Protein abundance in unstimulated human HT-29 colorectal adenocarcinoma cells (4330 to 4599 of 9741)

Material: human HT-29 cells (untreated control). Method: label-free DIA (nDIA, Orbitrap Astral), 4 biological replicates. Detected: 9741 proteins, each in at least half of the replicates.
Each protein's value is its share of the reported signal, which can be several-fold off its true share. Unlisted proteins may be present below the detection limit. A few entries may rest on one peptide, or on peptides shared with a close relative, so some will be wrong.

• Receptor-binding cancer antigen expressed on SiSo cells (EBAG9): 23 ppm
• Paraneoplastic antigen Ma2 (PNMA2): 23 ppm
• S1 RNA-binding domain-containing protein 1 (SRBD1): 23 ppm
• Protein HIRA (HIRA): 23 ppm
• Clarin-3 (CLRN3): 23 ppm
• Ubiquinol-cytochrome c reductase complex assembly factor 5 (UQCC5): 23 ppm
• Megakaryocyte-associated tyrosine-protein kinase (MATK): 23 ppm
• NBAS subunit of NRZ tethering complex (NBAS): 23 ppm
• CREB-binding protein (CREBBP): 23 ppm
• Calpain-7 (CAPN7): 23 ppm
• RAC-alpha serine/threonine-protein kinase (AKT1): 23 ppm
• Protein zwilch homolog (ZWILCH): 23 ppm
• GPALPP motifs-containing protein 1 (GPALPP1): 23 ppm
• Dexamethasone-induced Ras-related protein 1 (RASD1): 23 ppm
• Core histone macro-H2A.2 (MACROH2A2): 23 ppm
• Integrator complex subunit 8 (INTS8): 23 ppm
• NADH-ubiquinone oxidoreductase chain 4 (MT-ND4): 23 ppm
• Intraflagellar transport protein 74 homolog (IFT74): 23 ppm
• Solute carrier family 67 member A1 (SLC67A1): 23 ppm
• MAU2 chromatid cohesion factor homolog (MAU2): 23 ppm
• A-kinase anchor protein 8-like (AKAP8L): 23 ppm
• Striatin (STRN): 23 ppm
• Ras-related protein Rab-9A (RAB9A): 23 ppm
• BUD13 homolog (BUD13): 23 ppm
• Cytochrome c oxidase assembly factor 7 (COA7): 23 ppm
• Homeobox protein Hox-B9 (HOXB9): 23 ppm
• Mitochondrial import inner membrane translocase subunit Tim10 (TIMM10): 23 ppm
• 5'-AMP-activated protein kinase catalytic subunit alpha-2 (PRKAA2): 23 ppm
• Splicing regulator SDE2 (SDE2): 23 ppm
• NEDD4-like E3 ubiquitin-protein ligase WWP1 (WWP1): 23 ppm
• Cation-dependent mannose-6-phosphate receptor (M6PR): 23 ppm
• Ceramide transfer protein (CERT1): 23 ppm
• U4/U6.U5 small nuclear ribonucleoprotein 27 kDa protein (SNRNP27): 23 ppm
• Methionine-R-sulfoxide reductase B2, mitochondrial (MSRB2): 23 ppm
• Biorientation of chromosomes in cell division protein 1-like 1 (BOD1L1): 23 ppm
• Presenilin-associated rhomboid-like protein, mitochondrial (PARL): 23 ppm
• TRAF family member-associated NF-kappa-B activator (TANK): 23 ppm
• Vacuolar protein sorting-associated protein 53 homolog (VPS53): 23 ppm
• E3 ubiquitin-protein ligase PPP1R11 (PPP1R11): 23 ppm
• TBC1 domain family member 1 (TBC1D1): 23 ppm
• Thiol S-methyltransferase TMT1A (TMT1A): 23 ppm
• Sin3 histone deacetylase corepressor complex component SDS3 (SUDS3): 23 ppm
• tRNA (32-2'-O)-methyltransferase regulator THADA (THADA): 23 ppm
• N(4)-(beta-N-acetylglucosaminyl)-L-asparaginase (AGA): 23 ppm
• TELO2-interacting protein 1 homolog (TTI1): 23 ppm
• Tetraspanin-15 (TSPAN15): 23 ppm
• Plasma membrane calcium-transporting ATPase 4 (ATP2B4): 23 ppm
• SWI/SNF-related matrix-associated actin-dependent regulator of chromatin subfamily A containing DEAD/H box 1 (SMARCAD1): 23 ppm
• Kinesin-like protein KIF3A (KIF3A): 23 ppm
• Glucocorticoid modulatory element-binding protein 2 (GMEB2): 22 ppm
• Translation initiation factor IF-2, mitochondrial (MTIF2): 22 ppm
• DNA replication complex GINS protein PSF2 (GINS2): 22 ppm
• Protein SPT2 homolog (SPTY2D1): 22 ppm
• Adenylyltransferase and sulfurtransferase MOCS3 (MOCS3): 22 ppm
• E3 ubiquitin-protein ligase RNF114 (RNF114): 22 ppm
• Diphthine methyl ester synthase (DPH5): 22 ppm
• DNA-directed RNA polymerase III subunit RPC2 (POLR3B): 22 ppm
• RUN and FYVE domain-containing protein 2 (RUFY2): 22 ppm
• Torsin-1A (TOR1A): 22 ppm
• Protein PET100 homolog, mitochondrial (PET100): 22 ppm
• Kelch domain-containing protein 4 (KLHDC4): 22 ppm
• CDGSH iron-sulfur domain-containing protein 1 (CISD1): 22 ppm
• Centrosome-associated protein CEP250 (CEP250): 22 ppm
• Host cell factor 2 (HCFC2): 22 ppm
• Protein Wiz (WIZ): 22 ppm
• Protein phosphatase 1 regulatory subunit 12C (PPP1R12C): 22 ppm
• Myelin protein zero-like protein 2 (MPZL2): 22 ppm
• Large ribosomal subunit protein bL35m (MRPL35): 22 ppm
• tRNA N(3)-cytidine methyltransferase METTL2B (METTL2B): 22 ppm
• E3 ubiquitin-protein ligase RING1 (RING1): 22 ppm
• Ankycorbin (RAI14): 22 ppm
• Galectin-2 (LGALS2): 22 ppm
• Protein CUSTOS (CUSTOS): 22 ppm
• Iron-responsive element-binding protein 2 (IREB2): 22 ppm
• Kinesin-like protein KIF3B (KIF3B): 22 ppm
• Secernin-3 (SCRN3): 22 ppm
• Syndetin (VPS50): 22 ppm
• SH3KBP1-binding protein 1 (SHKBP1): 22 ppm
• Retinal rod rhodopsin-sensitive cGMP 3',5'-cyclic phosphodiesterase subunit delta (PDE6D): 22 ppm
• Midkine (MDK): 22 ppm
• Pleckstrin homology-like domain family A member 2 (PHLDA2): 22 ppm
• 1-acyl-sn-glycerol-3-phosphate acyltransferase alpha (AGPAT1): 22 ppm
• Sodium- and chloride-dependent taurine transporter (SLC6A6): 22 ppm
• Inactive hydroxysteroid dehydrogenase-like protein 1 (HSDL1): 22 ppm
• Mucin-13 (MUC13): 22 ppm
• TATA-binding protein-associated factor 172 (BTAF1): 22 ppm
• Vam6/Vps39-like protein (VPS39): 22 ppm
• Polyhomeotic-like protein 3 (PHC3): 22 ppm
• BTB/POZ domain-containing protein KCTD12 (KCTD12): 22 ppm
• Nucleolar GTP-binding protein 2 (GNL2): 22 ppm
• Man(5)GlcNAc(2)-PP-dolichol translocation protein RFT1 (RFT1): 22 ppm
• Msx2-interacting protein (SPEN): 22 ppm
• SAGA-associated factor 29 (SGF29): 22 ppm
• Protein TASOR (TASOR): 22 ppm
• D-2-hydroxyglutarate dehydrogenase, mitochondrial (D2HGDH): 22 ppm
• NPC intracellular cholesterol transporter 1 (NPC1): 22 ppm
• LINE-1 retrotransposable element ORF1 protein (L1RE1): 22 ppm
• RalA-binding protein 1 (RALBP1): 22 ppm
• Zinc finger MYM-type protein 4 (ZMYM4): 22 ppm
• Charged multivesicular body protein 4c (CHMP4C): 22 ppm
• Protein FAM32A (FAM32A): 22 ppm
• OTU domain-containing protein 4 (OTUD4): 22 ppm
• WW domain-binding protein 2 (WBP2): 22 ppm
• Sorting nexin-18 (SNX18): 22 ppm
• E3 ubiquitin-protein ligase RNF220 (RNF220): 22 ppm
• Arginine/serine-rich protein PNISR (PNISR): 22 ppm
• DNA excision repair protein ERCC-6-like (ERCC6L): 22 ppm
• Starch-binding domain-containing protein 1 (STBD1): 22 ppm
• Laminin subunit alpha-5 (LAMA5): 22 ppm
• Phosphorylase b kinase gamma catalytic chain, liver/testis isoform (PHKG2): 22 ppm
• Mitogen-activated protein kinase kinase kinase 2 (MAP3K2): 22 ppm
• Rap1 GTPase-activating protein 1 (RAP1GAP): 22 ppm
• Telomeric repeat-binding factor 2 (TERF2): 22 ppm
• Protein archease (ZBTB8OS): 22 ppm
• Histone-lysine N-methyltransferase 2B (KMT2B): 22 ppm
• Serine/threonine-protein phosphatase 4 regulatory subunit 3B (PPP4R3B): 22 ppm
• TSC22 domain family protein 4 (TSC22D4): 22 ppm
• BET1 homolog (BET1): 22 ppm
• Peroxisomal biogenesis factor 3 (PEX3): 22 ppm
• Probable tRNA(His) guanylyltransferase (THG1L): 22 ppm
• Protein FAM89A (FAM89A): 22 ppm
• Cysteine-rich PDZ-binding protein (CRIPT): 22 ppm
• Vacuolar protein sorting-associated protein 37A (VPS37A): 22 ppm
• AF4/FMR2 family member 4 (AFF4): 22 ppm
• Heat shock 70 kDa protein 13 (HSPA13): 22 ppm
• Sec1 family domain-containing protein 2 (SCFD2): 22 ppm
• Protein phosphatase 1F (PPM1F): 22 ppm
• Germinal-center associated nuclear protein (MCM3AP): 22 ppm
• Leucine-rich repeat flightless-interacting protein 2 (LRRFIP2): 22 ppm
• Spindle assembly abnormal protein 6 homolog (SASS6): 22 ppm
• NmrA-like family domain-containing protein 1 (NMRAL1): 22 ppm
• Protein SDA1 homolog (SDAD1): 22 ppm
• Transcription initiation factor IIE subunit beta (GTF2E2): 22 ppm
• Aryl hydrocarbon receptor repressor (AHRR): 22 ppm
• DnaJ homolog subfamily B member 6 (DNAJB6): 22 ppm
• Zinc finger protein 346 (ZNF346): 22 ppm
• WD repeat domain phosphoinositide-interacting protein 2 (WIPI2): 22 ppm
• Glutamyl-tRNA(Gln) amidotransferase subunit B, mitochondrial (GATB): 22 ppm
• PCNA-associated factor (PCLAF): 22 ppm
• Peptidyl-tRNA hydrolase (PTRH1): 22 ppm
• Ganglioside GM2 activator (GM2A): 22 ppm
• Zinc finger HIT domain-containing protein 2 (ZNHIT2): 22 ppm
• Ribonuclease P protein subunit p25-like protein (RPP25L): 22 ppm
• Disks large homolog 3 (DLG3): 22 ppm
• Transmembrane protein 181 (TMEM181): 22 ppm
• DNA-binding protein inhibitor ID-1 (ID1): 22 ppm
• Pleckstrin homology domain-containing family F member 2 (PLEKHF2): 22 ppm
• Ufm1-specific protease 2 (UFSP2): 21 ppm
• Large ribosomal subunit protein mL51 (MRPL51): 21 ppm
• Prostaglandin reductase 3 (PTGR3): 21 ppm
• N-alpha-acetyltransferase 35, NatC auxiliary subunit (NAA35): 21 ppm
• Probable phospholipid-transporting ATPase IIA (ATP9A): 21 ppm
• tRNA 2'-phosphotransferase 1 (TRPT1): 21 ppm
• GH3 domain-containing protein (GHDC): 21 ppm
• Vacuolar protein sorting-associated protein 33A (VPS33A): 21 ppm
• Endothelin-converting enzyme 1 (ECE1): 21 ppm
• Epithelial splicing regulatory protein 1 (ESRP1): 21 ppm
• Mothers against decapentaplegic homolog 1 (SMAD1): 21 ppm
• Deoxyhypusine synthase (DHPS): 21 ppm
• E3 ubiquitin-protein ligase ZFP91 (ZFP91): 21 ppm
• Basement membrane-specific heparan sulfate proteoglycan core protein (HSPG2): 21 ppm
• TNF receptor-associated factor 6 (TRAF6): 21 ppm
• BLOC-1-related complex subunit 5 (BORCS5): 21 ppm
• Signal transducer and activator of transcription 5A (STAT5A): 21 ppm
• Histone-lysine N-methyltransferase 2A (KMT2A): 21 ppm
• Nuclear factor 1 B-type (NFIB): 21 ppm
• Protein GPR108 (GPR108): 21 ppm
• Acetyl-coenzyme A transporter 1 (SLC33A1): 21 ppm
• Trafficking protein particle complex subunit 13 (TRAPPC13): 21 ppm
• 6-pyruvoyl tetrahydrobiopterin synthase (PTS): 21 ppm
• Prostaglandin reductase 2 (PTGR2): 21 ppm
• Acylphosphatase-2 (ACYP2): 21 ppm
• Phosphatidylserine lipase ABHD16A (ABHD16A): 21 ppm
• Zinc finger CCCH domain-containing protein 18 (ZC3H18): 21 ppm
• Aurora kinase B (AURKB): 21 ppm
• THO complex subunit 7 (THOC7): 21 ppm
• Protein HEXIM1 (HEXIM1): 21 ppm
• Mitochondrial ribosome-associated GTPase 2 (MTG2): 21 ppm
• Phospholipid phosphatase 2 (PLPP2): 21 ppm
• Coiled-coil domain-containing protein 50 (CCDC50): 21 ppm
• Disintegrin and metalloproteinase domain-containing protein 17 (ADAM17): 21 ppm
• PDZ domain-containing protein GIPC3 (GIPC3): 21 ppm
• Protein virilizer homolog (VIRMA): 21 ppm
• Galectin-related protein (LGALSL): 21 ppm
• Gamma-secretase subunit PEN-2 (PSENEN): 21 ppm
• Cell death regulator Aven (AVEN): 21 ppm
• Ras-related protein Rab-32 (RAB32): 21 ppm
• Mitochondrial amidoxime reducing component 2 (MTARC2): 21 ppm
• TBC1 domain family member 13 (TBC1D13): 21 ppm
• Ran-binding protein 9 (RANBP9): 21 ppm
• NADPH oxidase organizer 1 (NOXO1): 21 ppm
• Metal cation symporter ZIP14 (SLC39A14): 21 ppm
• Eukaryotic translation initiation factor 2D (EIF2D): 21 ppm
• Adhesion G protein-coupled receptor E5 (ADGRE5): 21 ppm
• Nucleoporin NUP42 (NUP42): 21 ppm
• Trinucleotide repeat-containing gene 18 protein (TNRC18): 21 ppm
• Unconventional myosin-IXb (MYO9B): 21 ppm
• Protein FAM107B (FAM107B): 21 ppm
• Neurabin-2 (PPP1R9B): 21 ppm
• Adenosylhomocysteinase 3 (AHCYL2): 21 ppm
• Casein kinase I isoform epsilon (CSNK1E): 21 ppm
• Phosphatidylinositol-3-phosphate phosphatase MTMR1 (MTMR1): 21 ppm
• Serine/threonine-protein kinase MRCK beta (CDC42BPB): 21 ppm
• Mitochondrial ribosome-associated GTPase 1 (MTG1): 21 ppm
• RUS family member 1 (RUSF1): 21 ppm
• Intermembrane lipid transfer protein VPS13A (VPS13A): 21 ppm
• GDP-Man:Man(3)GlcNAc(2)-PP-Dol alpha-1,2-mannosyltransferase (ALG11): 21 ppm
• DNA-binding protein REPIN1 (REPIN1): 21 ppm
• CCAAT/enhancer-binding protein beta (CEBPB): 21 ppm
• Stromal cell-derived factor 2-like protein 1 (SDF2L1): 21 ppm
• DNA polymerase theta (POLQ): 21 ppm
• StAR-related lipid transfer protein 7, mitochondrial (STARD7): 21 ppm
• Optic atrophy 3 protein (OPA3): 21 ppm
• Rhophilin-2 (RHPN2): 21 ppm
• 1-phosphatidylinositol 4,5-bisphosphate phosphodiesterase delta-3 (PLCD3): 21 ppm
• Thyroid transcription factor 1-associated protein 26 (CCDC59): 21 ppm
• RNA-binding protein with multiple splicing (RBPMS): 21 ppm
• UPF0235 protein C15orf40 (C15orf40): 21 ppm
• Low-density lipoprotein receptor (LDLR): 21 ppm
• Chloride intracellular channel protein 3 (CLIC3): 21 ppm
• Patatin-like phospholipase domain-containing protein 6 (PNPLA6): 21 ppm
• Nuclear factor 1 C-type (NFIC): 21 ppm
• Protein OS-9 (OS9): 21 ppm
• Tripartite motif-containing protein 14 (TRIM14): 21 ppm
• H/ACA ribonucleoprotein complex subunit 3 (NOP10): 21 ppm
• Small integral membrane protein 20 (SMIM20): 21 ppm
• Rab-like protein 3 (RABL3): 21 ppm
• Protein lifeguard 3 (TMBIM1): 21 ppm
• Ribonucleoside-diphosphate reductase subunit M2 B (RRM2B): 21 ppm
• Myocyte-specific enhancer factor 2D (MEF2D): 21 ppm
• Trafficking protein particle complex subunit 2-like protein (TRAPPC2L): 21 ppm
• Nucleotide triphosphate diphosphatase NUDT15 (NUDT15): 21 ppm
• Uncharacterized protein CXorf38 (CXorf38): 21 ppm
• F-box only protein 3 (FBXO3): 21 ppm
• Kinesin-like protein KIF22 (KIF22): 21 ppm
• WD repeat domain phosphoinositide-interacting protein 3 (WDR45B): 21 ppm
• Mitochondrial potassium channel (CCDC51): 21 ppm
• Intersectin-2 (ITSN2): 21 ppm
• Selenide, water dikinase 2 (SEPHS2): 21 ppm
• Ubiquitin-conjugating enzyme E2 Q2 (UBE2Q2): 21 ppm
• Syntaxin-17 (STX17): 21 ppm
• Exopolyphosphatase PRUNE1 (PRUNE1): 21 ppm
• Melanoma inhibitory activity protein 2 (MIA2): 21 ppm
• Sorting nexin-15 (SNX15): 21 ppm
• COMM domain-containing protein 5 (COMMD5): 21 ppm
• Phosphatidylinositol 3,4,5-trisphosphate 3-phosphatase and dual-specificity protein phosphatase PTEN (PTEN): 21 ppm
• CAP-Gly domain-containing linker protein 2 (CLIP2): 20 ppm
• DNA-directed RNA polymerase, mitochondrial (POLRMT): 20 ppm
• AN1-type zinc finger protein 1 (ZFAND1): 20 ppm
• Peroxisomal membrane protein PEX16 (PEX16): 20 ppm
• Required for meiotic nuclear division protein 1 homolog (RMND1): 20 ppm
• RNA guanine-N7 methyltransferase activating subunit (RAMAC): 20 ppm
• Type-1 angiotensin II receptor-associated protein (AGTRAP): 20 ppm
• Zinc finger ZZ-type and EF-hand domain-containing protein 1 (ZZEF1): 20 ppm
• Programmed cell death protein 2-like (PDCD2L): 20 ppm
• Metal transporter CNNM4 (CNNM4): 20 ppm
• Protein FAM3D (FAM3D): 20 ppm
• Endophilin-A1 (SH3GL2): 20 ppm
• Arf-GAP with GTPase, ANK repeat and PH domain-containing protein 3 (AGAP3): 20 ppm
• RNA-binding protein 38 (RBM38): 20 ppm
• Golgi SNAP receptor complex member 2 (GOSR2): 20 ppm
• tRNA (guanine(27)-N(2))-dimethyltransferase (TRMT1L): 20 ppm
• GPI-anchor transamidase component PIGU (PIGU): 20 ppm
• BRISC complex subunit Abraxas 2 (ABRAXAS2): 20 ppm
• Phosphatidylinositol-3,5-bisphosphate 3-phosphatase MTMR6 (MTMR6): 20 ppm
• Tudor domain-containing protein 7 (TDRD7): 20 ppm
• PHD finger protein 3 (PHF3): 20 ppm
• Solute carrier family 12 member 4 (SLC12A4): 20 ppm
• Mitochondrial fission process protein 1 (MTFP1): 20 ppm
• Importin-11 (IPO11): 20 ppm